Oligouridylate binding protein (P0616D06.127-1), Oryza sativa [B9FU82]

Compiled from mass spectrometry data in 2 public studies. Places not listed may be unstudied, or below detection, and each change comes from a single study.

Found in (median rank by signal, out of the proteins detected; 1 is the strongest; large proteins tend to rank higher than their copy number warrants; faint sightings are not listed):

• leaf  no. 2700 of 7700 (2 studies, 2600 to 2700)
• seed  no. 4200 of 6000 (1 study)

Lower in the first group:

• 150 mM NaCl (12 h) vs untreated [leaves of two-week-old hydroponically grown rice plants]: 1.7x (n=3)

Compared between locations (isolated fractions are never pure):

• seed vs leaf [Oryza sativa]: 2.4x lower (n=3)